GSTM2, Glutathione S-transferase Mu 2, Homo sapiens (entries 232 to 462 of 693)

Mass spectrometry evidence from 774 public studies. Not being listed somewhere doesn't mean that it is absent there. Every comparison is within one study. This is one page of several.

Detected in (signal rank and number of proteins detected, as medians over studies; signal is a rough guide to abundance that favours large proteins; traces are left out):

• bronchoalveolar lavage fluid; no. 940 of 1900 (2 studies, 890 to 1000)
• pluripotent stem cells; no. 1600 of 5600 (1 study)
• thymus; no. 1200 of 3100 (1 study)
• iPSC-derived astrocytes (Homo sapiens with JC polyomavirus); no. 1900 of 7600 (1 study)
• iPSC-derived neural cells; no. 2000 of 8300 (1 study)
• fibroblasts; no. 1800 of 6800 (5 studies, 670 to 2900)
• MAST109 cells; no. 2100 of 8700 (1 study)
• T47D cells; no. 1500 of 4800 (7 studies, 720 to 3300)
• cortical plate; no. 1100 of 2600 (1 study)
• U-87 MG cells; no. 1900 of 7400 (3 studies, 1600 to 3100)
• bone marrow mesenchymal stromal cells; no. 1700 of 5800 (1 study)
• midbrain organoids; no. 1500 of 4400 (2 studies, 1300 to 1600)
• RD cells (Homo sapiens with Enterovirus A71); no. 1100 of 2600 (1 study)
• carotid atherosclerotic plaque; no. 1200 of 3000 (2 studies, 290 to 2200)
• iPSC-derived cardiomyocytes; no. 1800 of 6000 (7 studies, 700 to 6300)
• SK-N-BE(2)-C cells; no. 1600 of 4700 (1 study)
• SK-HEP-1 cells; no. 1400 of 3600 (1 study)
• iPSC-derived cardiac cells; no. 1900 of 6800 (1 study)
• iPSC-derived myoblasts; no. 1700 of 5700 (1 study)
• iPSC-derived cortical neurons; no. 1700 of 5500 (2 studies, 1100 to 2300)
• glomeruli; no. 1500 of 4000 (2 studies, 1200 to 1700)
• Huh1 cells; no. 1800 of 5900 (2 studies, 1500 to 2100)
• microglia; no. 2000 of 7200 (1 study)
• U251 cells; no. 1800 of 5400 (3 studies, 1400 to 2200)
• prostate; no. 1200 of 2500 (3 studies, 350 to 2200)
• T-ALL cells; no. 2100 of 7500 (1 study)
• endometrial stromal cells; no. 860 of 1300 (1 study)
• neural stem cells; no. 2200 of 8400 (2 studies, 2200 to 2300)
• patient-derived tumoroids; no. 2000 of 6600 (1 study)
• AML cells; no. 1900 of 6000 (3 studies, 1200 to 3500)
• ileum; no. 1500 of 3500 (1 study)
• NCI-H838 cells; no. 1400 of 3100 (1 study)
• hESC-derived organoids; no. 2100 of 7200 (1 study)
• ventricular zone; no. 1300 of 2600 (1 study)
• HFFF2 cells (Homo sapiens with Human betaherpesvirus 5); no. 2000 of 6800 (1 study)
• breast tumor; no. 1700 of 4900 (3 studies, 740 to 2000)
• bone marrow mesenchymal progenitor cells; no. 1500 of 3500 (1 study)
• OVCAR-8 cells; no. 1900 of 6000 (1 study)
• CD3+ T cells; no. 1400 of 3100 (1 study)
• nasal mucosa; no. 1200 of 2400 (2 studies, 540 to 1900)
• placenta; no. 1000 of 1600 (1 study)
• SK-N-BE(2) cells (Homo sapiens with Human alphaherpesvirus 3); no. 1900 of 5600 (1 study)
• PNT1A cells; no. 1800 of 5300 (1 study)
• SET-2 cells; no. 2000 of 5900 (1 study)
• KMS-34 cells; no. 1700 of 4700 (1 study)
• skeletal muscle myotubes; no. 1500 of 3400 (2 studies, 850 to 2100)
• mural thrombus; no. 1100 of 1700 (1 study)
• pelvis; no. 1900 of 5400 (1 study)
• A2780 cells; no. 2200 of 7300 (3 studies, 260 to 2600)
• hepatic progenitor cells; no. 1500 of 3400 (1 study)
• jejunal mucosa; no. 2100 of 6400 (1 study)
• skull bone marrow; no. 1700 of 4300 (1 study)
• HEK293 cells; no. 2100 of 6500 (22 studies, middle half 1500 to 2700)
• differentiated neurons; no. 1500 of 3200 (1 study)
• 293T cells; no. 1900 of 5400 (2 studies, 1400 to 2400)
• renal proximal tubular epithelial cells (Homo sapiens with BK polyomavirus); no. 2300 of 7500 (1 study)
• embryonic stem cells; no. 2500 of 9000 (3 studies, 1500 to 3100)
• renal proximal tubular epithelial cells; no. 2300 of 7500 (1 study)
• SH-SY5Y cells; no. 2300 of 7300 (14 studies, middle half 1600 to 2800)
• air-liquid interface bronchial epithelial cultures (Homo sapiens with Rhinovirus C); no. 1200 of 1900 (1 study)
• iPSC-derived astrocytes; no. 2200 of 6800 (4 studies, 970 to 3600)
• SK-N-BE(2) cells; no. 2200 of 6600 (2 studies, 2100 to 2300)
• esophagus; no. 2100 of 6000 (1 study)
• cytotrophoblast progenitor cells; no. 1500 of 2900 (1 study)
• PC-3 cells; no. 2100 of 5800 (8 studies, middle half 1100 to 2400)
• SNU-387 cells; no. 2200 of 6300 (2 studies, 1400 to 2900)
• CD34+ bone marrow cells; no. 1800 of 4100 (1 study)
• 2102Ep cells; no. 1600 of 3200 (1 study)
• ME-1 cells; no. 2100 of 5800 (1 study)
• kidney; no. 1600 of 3200 (7 studies, 1100 to 1700)
• A549-ACE2 cells; no. 2000 of 5100 (1 study)
• melanoma; no. 2400 of 7300 (3 studies, 2000 to 2800)
• Jurkat cells; no. 2300 of 6500 (10 studies, middle half 1700 to 4300)
• 293T cells (Homo sapiens with Severe acute respiratory syndrome coronavirus 2); no. 2400 of 7600 (1 study)
• MDA-MB-231 cells; no. 2200 of 6200 (13 studies, middle half 1500 to 3700)
• A549-ACE2 cells (Homo sapiens with Severe acute respiratory syndrome coronavirus 2); no. 2000 of 5200 (1 study)
• platelets; no. 1700 of 3500 (5 studies, 740 to 1800)
• TT cells; no. 2600 of 8100 (1 study)
• SK-MEL-28 cells; no. 2400 of 7000 (2 studies, 2000 to 2800)
• Purkinje cells; no. 1700 of 3400 (1 study)
• MM.1S cells; no. 2400 of 6800 (3 studies, 2200 to 3900)
• epidermis; no. 1400 of 2400 (2 studies, 1400 to 1500)
• peripheral blood leukocytes; no. 1900 of 4100 (1 study)
• liver; no. 2000 of 4800 (11 studies, middle half 1700 to 2400)
• CD8+ T cells; no. 1500 of 2600 (1 study)
• tear fluid; no. 1700 of 3200 (2 studies, 1500 to 1800)
• olfactory neuroepithelial cells; no. 1600 of 2900 (1 study)
• cardiac microtissue; no. 1700 of 3300 (1 study)
• kidney cortex; no. 2100 of 4600 (2 studies, 1500 to 2600)
• granulosa cells; no. 2000 of 4600 (3 studies, 1500 to 2400)
• hTERT RPE-1 cells; no. 2600 of 7100 (3 studies, 1800 to 3200)
• sperm; no. 2200 of 5000 (4 studies, 14 to 2700)
• Mast97 cells; no. 2900 of 8700 (1 study)
• osteoblasts; no. 2600 of 7100 (1 study)
• MKL-1 cells (Homo sapiens with Merkel cell polyomavirus); no. 1900 of 3900 (1 study)
• RKO cells; no. 2600 of 7200 (2 studies, 2100 to 3200)
• iPSC-derived macrophages; no. 2600 of 7200 (2 studies, 2400 to 2900)
• skull; no. 2000 of 4200 (2 studies, 1900 to 2100)
• OVSAHO cells; no. 2200 of 5000 (1 study)
• K029A cells; no. 2500 of 6600 (1 study)
• neutrophils; no. 1800 of 3200 (3 studies, 820 to 2100)
• hTERT-BJ-5ta fibroblasts; no. 1500 of 2300 (1 study)
• exocrine pancreas parenchyma; no. 2400 of 5900 (1 study)
• cardiac endothelial cells; no. 2900 of 8400 (1 study)
• valve interstitial cells; no. 2800 of 7600 (1 study)
• Expi293F cells; no. 1900 of 3400 (1 study)
• iPSC-derived neurons; no. 2600 of 6600 (5 studies, 1100 to 2800)
• iPSC-derived midbrain progenitor cells; no. 2600 of 6700 (1 study)
• NB1 cells; no. 3000 of 8300 (2 studies, 2000 to 4000)
• myoblasts; no. 1900 of 3400 (1 study)
• CaOV3 cells; no. 2300 of 5000 (1 study)
• MO3.13 cells; no. 1800 of 3200 (1 study)
• A375R cells; no. 2500 of 5600 (1 study)
• lung tumor; no. 2700 of 6600 (3 studies, 2600 to 4500)
• low-density neutrophils; no. 1800 of 3100 (1 study)
• QBI-293 cells; no. 2800 of 7000 (1 study)
• stratum corneum; no. 2000 of 3500 (1 study)
• astrocytes; no. 2300 of 4800 (2 studies, 1000 to 3600)
• craniopharyngioma; no. 2000 of 3600 (1 study)
• blood outgrowth endothelial cells; no. 3100 of 8300 (1 study)
• NB4 cells; no. 2300 of 4900 (2 studies, 1200 to 3500)
• vertebra; no. 2600 of 5700 (1 study)
• SU-DIPGXIII cells; no. 1700 of 2600 (1 study)
• olfactory mucosa; no. 2000 of 3300 (1 study)
• testis; no. 2100 of 3900 (2 studies, 830 to 3400)
• MCF7 and T47D cells; no. 3000 of 7400 (1 study)
• myoblasts (Homo sapiens with Zika virus); no. 2000 of 3300 (1 study)
• pancreatic neuroendocrine neoplasm; no. 2900 of 7000 (1 study)
• HUVEC; no. 3200 of 8500 (3 studies, 2700 to 5000)
• BeWo b30 cells; no. 2200 of 4000 (1 study)
• fibroblasts (Homo sapiens with Human betaherpesvirus 5); no. 2900 of 6900 (1 study)
• pancreatic stroma; no. 2600 of 5300 (1 study)
• spleen; no. 2000 of 3200 (1 study)
• BT-549 cells; no. 2900 of 7000 (3 studies, 1800 to 4000)
• SGBS preadipocytes; no. 1800 of 2600 (1 study)
• GSC456 glioblastoma stem cells; no. 3000 of 7000 (1 study)
• Huh7 cells; no. 3200 of 8200 (5 studies, 1300 to 5500)
• oral squamous cell carcinoma; no. 2400 of 4600 (1 study)
• glomerulus; no. 1900 of 2900 (2 studies, 1200 to 2600)
• ovarian clear cell carcinoma cells; no. 2800 of 6100 (1 study)
• RPE1 cells; no. 2600 of 5100 (2 studies, 2400 to 2800)
• imBMEP-A cells; no. 2100 of 3500 (1 study)
• blood neutrophils; no. 2300 of 4200 (4 studies, 1800 to 3000)
• AML blasts; no. 2700 of 5800 (2 studies, 2300 to 3200)
• K562 cells; no. 3100 of 7200 (12 studies, middle half 2900 to 3800)
• embryoid bodies; no. 3100 of 7200 (1 study)
• SK-N-SH cells (Homo sapiens with West Nile virus); no. 2100 of 3200 (1 study)
• A375 cells; no. 2800 of 5800 (5 studies, 2500 to 5600)
• colorectal tumor; no. 2600 of 5100 (4 studies, 2000 to 4300)
• liver endothelial cells; no. 3400 of 8400 (1 study)
• HepG2 cells; no. 3300 of 7800 (12 studies, middle half 2600 to 3900)
• NLF cells; no. 2200 of 3600 (1 study)
• LP-1 cells; no. 3400 of 8100 (1 study)
• germinal vesicle oocytes; no. 2900 of 6000 (1 study)
• neuroepithelial stem cells; no. 2100 of 3200 (1 study)
• T cells; no. 2600 of 4600 (2 studies, 2400 to 2800)
• RS4;11 cells; no. 3000 of 5800 (1 study)
• hematopoietic stem cells; no. 2300 of 3500 (1 study)
• kidney endothelial cells; no. 3700 of 8500 (1 study)
• tumor; no. 3200 of 6200 (1 study)
• 22Rv1 cells; no. 2900 of 5200 (3 studies, 1300 to 2900)
• LUHMES cells; no. 2800 of 4700 (2 studies, 2300 to 3300)
• umbilical vein endothelial cells; no. 3100 of 5900 (3 studies, 1700 to 3300)
• jejunal enteroids; no. 3400 of 6700 (1 study)
• HEK293A cells; no. 2700 of 4400 (1 study)
• T2 cells; no. 2800 of 4700 (1 study)
• brain endothelial cells; no. 3800 of 8500 (1 study)
• Huh7 cells (Homo sapiens with MERS coronavirus); no. 3500 of 6900 (1 study)
• skin organoid epidermis; no. 3500 of 7100 (1 study)
• Huh7 cells (Homo sapiens with Severe acute respiratory syndrome coronavirus 2); no. 3700 of 7600 (1 study)
• dermal microvascular endothelial cells; no. 3400 of 6500 (1 study)
• aortic endothelial cells; no. 3900 of 8600 (1 study)
• BT-20 cells; no. 2700 of 4000 (1 study)
• H460 cells; no. 3500 of 6500 (1 study)
• NBL-S cells; no. 2700 of 3900 (1 study)
• lung endothelial cells; no. 4000 of 8500 (1 study)
• DKFZ-BT40 cells; no. 3300 of 5600 (1 study)
• brain microvascular endothelial cells; no. 3500 of 6300 (2 studies, 2500 to 4500)
• placenta barrier model; no. 3700 of 7000 (1 study)
• cancer cell lines; no. 3800 of 7300 (1 study)
• NIH:OVCAR-3 cells; no. 3100 of 4900 (1 study)
• blastocyst; no. 3400 of 5800 (1 study)
• DKFZ-BT66 cells; no. 3400 of 5700 (1 study)
• induced pluripotent stem cells; no. 4000 of 7800 (11 studies, middle half 3200 to 4300)
• iPSC-derived endothelial cells; no. 3700 of 6700 (1 study)
• peripheral blood leukemia cells; no. 3400 of 5600 (3 studies, 2400 to 3700)
• ARPE-19 cells; no. 3700 of 6600 (2 studies, 2000 to 5300)
• naive pluripotent stem cells; no. 3000 of 4300 (1 study)
• intestinal organoid monolayers (Homo sapiens with microbial community); no. 3600 of 6300 (1 study)
• PSN1 cells; no. 4300 of 8900 (1 study)
• endothelial colony forming cells; no. 4200 of 8300 (1 study)
• Ishikawa cells; no. 3800 of 6800 (1 study)
• low-grade serous ovarian carcinoma cell lines; no. 3400 of 5500 (1 study)
• JeKo-1 cells; no. 3400 of 5500 (1 study)
• astrocytes (Homo sapiens with Severe acute respiratory syndrome coronavirus 2); no. 3500 of 5600 (1 study)
• jejunal enterocytes; no. 3700 of 6200 (1 study)
• THP-1 macrophages; no. 4000 of 7100 (1 study)
• HT-1080 cells; no. 3400 of 5000 (1 study)
• EOL-1 cells; no. 3700 of 5900 (1 study)
• pelvis bone marrow; no. 3500 of 5500 (1 study)
• monocyte-derived macrophages; no. 3700 of 5800 (1 study)
• cultured cancer cells; no. 4400 of 8300 (1 study)
• liver spheroids; no. 3700 of 5900 (1 study)
• pericytes (Homo sapiens with Human immunodeficiency virus 1 with Severe acute respiratory syndrome coronavirus 2); no. 3900 of 6500 (1 study)
• vertebra bone marrow; no. 3600 of 5400 (1 study)
• pericytes (Homo sapiens with Severe acute respiratory syndrome coronavirus 2); no. 4000 of 6500 (1 study)
• peripheral blood AML blasts; no. 3700 of 5500 (1 study)
• HEL92.1.7 cells; no. 3800 of 5800 (1 study)
• pericytes; no. 4000 of 6500 (1 study)
• astrocytes (Homo sapiens with Human immunodeficiency virus 1 with Severe acute respiratory syndrome coronavirus 2); no. 3700 of 5600 (1 study)
• SEM cells; no. 4600 of 8100 (1 study)
• THP-1 macrophages (Homo sapiens with Vaccinia virus); no. 4300 of 7200 (1 study)
• organotypic epidermis; no. 4200 of 6700 (1 study)
• DAOY cells; no. 4300 of 7000 (1 study)
• A549 cells; no. 4500 of 7500 (2 studies, 4200 to 4700)
• Kasumi-1 cells; no. 4000 of 5900 (1 study)
• tumor pericytes; no. 3900 of 5600 (1 study)
• iPS cells; no. 4400 of 7100 (2 studies, 2900 to 5900)
• U937 cells; no. 4500 of 7300 (1 study)
• SK-MEL-2 cells; no. 4200 of 6600 (1 study)
• NCI-H1975 cells; no. 4800 of 7900 (1 study)
• THP-1 cells; no. 4200 of 6100 (3 studies, 3800 to 4300)
• prostate cancer cells; no. 5500 of 9600 (1 study)
• NCI-H660 cells; no. 5400 of 9500 (1 study)
• HAP1 cells; no. 5000 of 7700 (2 studies, 4100 to 5800)
• 1BR3-hTERT cells; no. 4900 of 7400 (1 study)
• TEX cells; no. 4700 of 6800 (1 study)
• OPM-2 cells; no. 5200 of 8100 (1 study)
• HMy2.C1R cells; no. 5200 of 7700 (1 study)
• MEL202 R625G-DEG cells; no. 5400 of 7900 (1 study)
• 1321N1 cells; no. 6800 of 11000 (1 study)